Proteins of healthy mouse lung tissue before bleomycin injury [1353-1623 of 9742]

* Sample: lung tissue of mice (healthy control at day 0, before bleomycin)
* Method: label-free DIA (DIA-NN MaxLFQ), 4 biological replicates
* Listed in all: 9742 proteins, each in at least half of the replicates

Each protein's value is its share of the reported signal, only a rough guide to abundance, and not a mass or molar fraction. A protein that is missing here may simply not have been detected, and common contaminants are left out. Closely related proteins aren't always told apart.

gene	description	abundance (ppm)
Tmod3	Tropomodulin-3	100
Myzap	Myocardial zonula adherens protein	100
Pald1	Paladin	100
Cfh	Complement factor H	100
Chia	Acidic mammalian chitinase	100
G3bp2	Ras GTPase-activating protein-binding protein 2	100
Suox	Sulfite oxidase, mitochondrial	100
Klc2	Kinesin light chain 2	100
Hnrnph2	Heterogeneous nuclear ribonucleoprotein H2	100
Uba2	SUMO-activating enzyme subunit 2	100
Arl8b	ADP-ribosylation factor-like protein 8B	100
Cmpk1	UMP-CMP kinase	100
Tom1l2	TOM1-like protein 2	100
Hsd17b12	Very-long-chain 3-oxoacyl-CoA reductase	100
Ppp3r1	Calcineurin subunit B type 1	100
H2-K1	H-2 class I histocompatibility antigen, K-B alpha chain	100
Ptgr1	Prostaglandin reductase 1	100
Cisd1	CDGSH iron-sulfur domain-containing protein 1	100
Tnnc1	Troponin C, slow skeletal and cardiac muscles	100
Sgta	Small glutamine-rich tetratricopeptide repeat-containing protein alpha	100
Rigi	Antiviral innate immune response receptor RIG-I	99
Lama2	Laminin subunit alpha-2	99
Snrpa1	U2 small nuclear ribonucleoprotein A'	99
Rpl35	Large ribosomal subunit protein uL29	99
Akr1b8	Aldose reductase-related protein 2	99
Sec14l4	SEC14-like protein 4	98
Nck1	SH2/SH3 adapter protein Nck1	98
Itga6	Integrin alpha-6	98
Mpc1	Mitochondrial pyruvate carrier 1	98
Ykt6	Synaptobrevin homolog YKT6	98
Atp6v1e1	V-type proton ATPase subunit E 1	98
Nae1	NEDD8-activating enzyme E1 regulatory subunit	98
Lgals9	Galectin-9	98
Ndufs7	NADH dehydrogenase [ubiquinone] iron-sulfur protein 7, mitochondrial	97
Pck2	Phosphoenolpyruvate carboxykinase [GTP], mitochondrial	97
Ybx1	Y-box-binding protein 1	97
Pfdn2	Prefoldin subunit 2	97
Eif3c	Eukaryotic translation initiation factor 3 subunit C	97
Eif4a3	Eukaryotic initiation factor 4A-III	97
Acot2	Acyl-coenzyme A thioesterase 2, mitochondrial	97
Hgs	Hepatocyte growth factor-regulated tyrosine kinase substrate	97
Psmd9	26S proteasome non-ATPase regulatory subunit 9	97
Srsf4	Serine/arginine-rich splicing factor 4	97
Fah	Fumarylacetoacetase	97
Agpat4	1-acyl-sn-glycerol-3-phosphate acyltransferase delta	97
Rras2	Ras-related protein R-Ras2	97
Slc3a2	Amino acid transporter heavy chain SLC3A2	96
Csk	Tyrosine-protein kinase CSK	96
Ddx17	Probable ATP-dependent RNA helicase DDX17	96
Eif3i	Eukaryotic translation initiation factor 3 subunit I	96
Farsb	Phenylalanine--tRNA ligase beta subunit	96
Ppa1	Inorganic pyrophosphatase	96
Tars1	Threonine--tRNA ligase 1, cytoplasmic	96
Eci2	Enoyl-CoA delta isomerase 2	96
Dpp7	Dipeptidyl peptidase 2	96
Synm	Synemin	96
Aldh3b1	Aldehyde dehydrogenase family 3 member B1	96
Uqcrq	Cytochrome b-c1 complex subunit 8	96
Lsm12	Protein LSM12	95
Pcolce	Procollagen C-endopeptidase enhancer 1	95
Atp5me	ATP synthase F(0) complex subunit e, mitochondrial	95
Psmb10	Proteasome subunit beta type-10	95
Apoo	MICOS complex subunit Mic26	95
Stmn1	Stathmin	95
Snrpb	Small nuclear ribonucleoprotein-associated protein B	95
Etf1	Eukaryotic peptide chain release factor subunit 1	95
Dpy30	Protein dpy-30 homolog	95
Aco1	Cytoplasmic aconitate hydratase	95
Stxbp5	Syntaxin-binding protein 5	95
Prrc2c	Protein PRRC2C	94
Rpl38	Large ribosomal subunit protein eL38	94
Mpi	Mannose-6-phosphate isomerase	94
Txndc17	Thioredoxin domain-containing protein 17	94
Scd1	Acyl-CoA desaturase 1	94
Ubqln2	Ubiquilin-2	94
Hars1	Histidine--tRNA ligase, cytoplasmic	94
Abce1	ATP-binding cassette sub-family E member 1	94
Tiprl	TIP41-like protein	94
Wbp2	WW domain-binding protein 2	94
Arpc1a	Actin-related protein 2/3 complex subunit 1A	94
Mpo	Myeloperoxidase	93
Celf1	CUGBP Elav-like family member 1	93
Esyt2	Extended synaptotagmin-2	93
Prps1	Ribose-phosphate pyrophosphokinase 1	93
Sarg	Specifically androgen-regulated gene protein	93
Ubr4	E3 ubiquitin-protein ligase UBR4	93
FAM120A	Constitutive coactivator of PPAR-gamma-like protein 1	93
Abhd14b	Putative protein-lysine deacylase ABHD14B	93
Cds2	Phosphatidate cytidylyltransferase 2	93
Abcf1	ATP-binding cassette sub-family F member 1	93
Acot9	Acyl-coenzyme A thioesterase 9, mitochondrial	93
Lamc2	Laminin subunit gamma-2	93
Tm9sf3	Transmembrane 9 superfamily member 3	92
Atp11a	Phospholipid-transporting ATPase IH	92
Myom2	Myomesin 2	92
Supt16	FACT complex subunit	92
Tbc1d10a	TBC1 domain family member 10A	92
Flot2	Flotillin-2	92
Usp14	Ubiquitin carboxyl-terminal hydrolase 14	92
Rock2	Rho-associated protein kinase 2	92
Plscr1	Phospholipid scramblase 1	92
Rpl18a	Large ribosomal subunit protein eL20	92
Srsf9	Serine/arginine-rich splicing factor 9	92
Yap1	Transcriptional coactivator YAP1	92
Vta1	Vacuolar protein sorting-associated protein VTA1 homolog	92
Sarnp	SAP domain-containing ribonucleoprotein	92
Ppm1b	Protein phosphatase 1B	92
Tgfbi	Transforming growth factor-beta-induced protein ig-h3	92
Tomm20	Mitochondrial import receptor subunit TOM20 homolog	91
Matr3	Matrin-3	91
Gna11	Guanine nucleotide-binding protein subunit alpha-11	91
Ptgr2	Prostaglandin reductase 2	91
Cnpy2	Protein canopy homolog 2	91
Rbms1	RNA-binding motif, single-stranded-interacting protein 1	91
Gipc2	PDZ domain-containing protein GIPC2	91
Gstk1	Glutathione S-transferase kappa 1	91
Nqo2	Ribosyldihydronicotinamide dehydrogenase [quinone]	91
Mrtfa	Myocardin-related transcription factor A	91
Oxsr1	Serine/threonine-protein kinase OSR1	91
Septin9	Septin-9	91
Prpf8	Pre-mRNA-processing-splicing factor 8	90
Carmil1	F-actin-uncapping protein LRRC16A	90
Ifitm2	Interferon-induced transmembrane protein 2	90
Thrap3	Thyroid hormone receptor-associated protein 3	90
Cmbl	Carboxymethylenebutenolidase homolog	90
Cyb5r1	NADH-cytochrome b5 reductase 1	90
Snca	Alpha-synuclein	90
Ppp5c	Serine/threonine-protein phosphatase 5	90
Cbx3	Chromobox protein homolog 3	90
Dnajb6	DnaJ homolog subfamily B member 6	89
Ass1	Argininosuccinate synthase	89
Gars1	Glycine--tRNA ligase	89
Hsd17b8	(3R)-3-hydroxyacyl-CoA dehydrogenase	89
Arhgef12	Rho guanine nucleotide exchange factor 12	89
Ndrg2	Protein NDRG2	89
Nap1l1	Nucleosome assembly protein 1-like 1	89
Itpa	Inosine triphosphate pyrophosphatase	89
Gmps	GMP synthase [glutamine-hydrolyzing]	89
Actbl2	Beta-actin-like protein 2	89
Cenpv	Centromere protein V	89
Acaca	Acetyl-CoA carboxylase 1	89
Atp5mf	ATP synthase F(0) complex subunit f, mitochondrial	89
Lgals1	Galectin-1	89
Prkca	Protein kinase C alpha type	89
Itga3	Integrin alpha-3	89
Top2b	DNA topoisomerase 2-beta	88
Lao1	Amine oxidase	88
Bclaf1	Bcl-2-associated transcription factor 1	88
Oasl2	2'-5'-oligoadenylate synthase-like protein 2	88
Epn2	Epsin-2	88
Tmed10	Transmembrane emp24 domain-containing protein 10	88
Ppm1a	Protein phosphatase 1A	88
Endod1	Endonuclease domain-containing 1 protein	87
Inpp5a	Inositol polyphosphate-5-phosphatase A	87
Cul5	Cullin-5	87
Magt1	Dolichyl-diphosphooligosaccharide--protein glycosyltransferase subunit MAGT1	87
Ptpn11	Tyrosine-protein phosphatase non-receptor type 11	87
Apoa4	Apolipoprotein A-IV	87
Hcls1	Hematopoietic lineage cell-specific protein	87
Auh	Methylglutaconyl-CoA hydratase, mitochondrial	87
Pcna	Proliferating cell nuclear antigen	87
Rbbp4	Histone-binding protein RBBP4	87
Sumo1	Small ubiquitin-related modifier 1	87
Appl1	DCC-interacting protein 13-alpha	87
Cd68	Macrosialin	87
Snrpd2	Small nuclear ribonucleoprotein Sm D2	87
Sftpb	Pulmonary surfactant-associated protein B	87
Map2k2	Dual specificity mitogen-activated protein kinase kinase 2	87
Naalad2	N-acetylated-alpha-linked acidic dipeptidase 2	87
Klc1	Kinesin light chain 1	87
Aprt	Adenine phosphoribosyltransferase	87
Akr7a2	Aflatoxin B1 aldehyde reductase member 2	87
Clip1	CAP-Gly domain-containing linker protein 1	86
Nnmt	Nicotinamide N-methyltransferase	86
Cd74	H-2 class II histocompatibility antigen gamma chain	86
Tm9sf2	Transmembrane 9 superfamily member 2	86
Atp2b4	Plasma membrane calcium-transporting ATPase 4	86
Sun2	SUN domain-containing protein 2	86
Srsf11	Serine and arginine-rich splicing factor 11	86
Fxr1	RNA-binding protein FXR1	86
Glul	Glutamine synthetase	86
Pdlim5	PDZ and LIM domain protein 5	86
Alad	Delta-aminolevulinic acid dehydratase	86
Myo6	Unconventional myosin-VI	86
Caprin1	Caprin-1	85
Pfas	Phosphoribosylformylglycinamidine synthase	85
Chpt1	Cholinephosphotransferase 1	85
Slc25a24	Mitochondrial adenyl nucleotide antiporter SLC25A24	85
Edc4	Enhancer of mRNA-decapping protein 4	85
Glyr1	Cytokine-like nuclear factor N-PAC	85
Atxn10	Ataxin-10	85
Agk	Acylglycerol kinase, mitochondrial	85
Rbbp7	Histone-binding protein RBBP7	85
Sdcbp	Syntenin-1	85
Hspa2	Heat shock-related 70 kDa protein 2	85
Nup98	Nuclear pore complex protein Nup98-Nup96	85
Sec23a	Protein transport protein Sec23A	85
Psmd12	26S proteasome non-ATPase regulatory subunit 12	85
Pfkm	ATP-dependent 6-phosphofructokinase, muscle type	85
Rab27b	Ras-related protein Rab-27B	84
Ech1	Delta(3,5)-Delta(2,4)-dienoyl-CoA isomerase, mitochondrial	84
Ppox	Protoporphyrinogen oxidase	84
Nck2	Cytoplasmic protein NCK2	84
Sfxn1	Sideroflexin-1	84
Gng5	Guanine nucleotide-binding protein G(I)/G(S)/G(O) subunit gamma-5	84
Ndufv3	NADH dehydrogenase [ubiquinone] flavoprotein 3, mitochondrial	84
Exoc4	Exocyst complex component 4	84
Bzw1	eIF5-mimic protein 2	84
Eif4g2	Eukaryotic translation initiation factor 4 gamma 2	84
Lamb3	Laminin subunit beta-3	84
Pde12	2',5'-phosphodiesterase 12	84
Psmc6	26S proteasome regulatory subunit 10B	84
Fnbp1l	Formin-binding protein 1-like	84
Snx5	Sorting nexin-5	84
Dhdh	Trans-1,2-dihydrobenzene-1,2-diol dehydrogenase	84
Wnk1	Serine/threonine-protein kinase WNK1	84
Nkx2-1	Homeobox protein Nkx-2.1	83
U2af2	Splicing factor U2AF 65 kDa subunit	83
Yars1	Tyrosine--tRNA ligase, cytoplasmic	83
Grhpr	Glyoxylate reductase/hydroxypyruvate reductase	83
Mmut	Methylmalonyl-CoA mutase, mitochondrial	83
Ilf2	Interleukin enhancer-binding factor 2	83
Vapb	Vesicle-associated membrane protein-associated protein B	83
Ero1a	ERO1-like protein alpha	83
Nop56	Nucleolar protein 56	83
Tor1aip1	Torsin-1A-interacting protein 1	83
Mars1	Methionine--tRNA ligase, cytoplasmic	83
Sec24c	Sec24 related gene family, member C (S. cerevisiae)	83
Cd63	CD63 antigen	83
Mapre3	Microtubule-associated protein RP/EB family member 3	83
Elmo1	Engulfment and cell motility protein 1	83
Adck1	AarF domain-containing protein kinase 1	83
Rnf213	E3 ubiquitin-protein ligase RNF213	83
Ssr4	Translocon-associated protein subunit delta	83
Guk1	Guanylate kinase	83
Rdh11	Retinol dehydrogenase 11	82
Abi3bp	ABI family member 3 binding protein	82
Stxbp2	Syntaxin-binding protein 2	82
Mri1	Methylthioribose-1-phosphate isomerase	82
Atf1	Cyclic AMP-dependent transcription factor ATF-1	82
Pfkp	ATP-dependent 6-phosphofructokinase, platelet type	82
Dock1	Dedicator of cytokinesis protein 1	82
Ccdc47	PAT complex subunit CCDC47	82
Tmem65	Transmembrane protein 65	82
Dpysl5	Dihydropyrimidinase-related protein 5	82
Ikbkb	Inhibitor of nuclear factor kappa-B kinase subunit beta	82
Tmcc2	Transmembrane and coiled-coil domains protein 2	81
Smc1a	Structural maintenance of chromosomes protein 1A	81
Colgalt1	Procollagen galactosyltransferase 1	81
Pdap1	28 kDa heat- and acid-stable phosphoprotein	81
Gpd1	Glycerol-3-phosphate dehydrogenase [NAD(+)], cytoplasmic	81
Strap	Serine-threonine kinase receptor-associated protein	81
Cygb	Cytoglobin	81
Rpl27a	Large ribosomal subunit protein uL15	81
Parp3	Protein mono-ADP-ribosyltransferase PARP3	81
Ddx6	Probable ATP-dependent RNA helicase DDX6	81
Adh7	All-trans-retinol dehydrogenase [NAD(+)] ADH7	81
Itpkb	Kinase	81
Gdpd1	Lysophospholipase D GDPD1	81
Myl1	Myosin light chain 1/3, skeletal muscle isoform	81
Smc3	Structural maintenance of chromosomes protein 3	81
Sparc	SPARC	81
Mrc1	Macrophage mannose receptor 1	81
Fam98b	Protein FAM98B	80
Ube2m	NEDD8-conjugating enzyme Ubc12	80
Sec23ip	SEC23-interacting protein	80
Pdcd10	Programmed cell death protein 10	80
Abhd16a	Phosphatidylserine lipase ABHD16A	80
Cacna2d1	Voltage-dependent calcium channel subunit alpha-2/delta-1	80
Tubb1	Tubulin beta-1 chain	80
Muc1	Mucin-1	80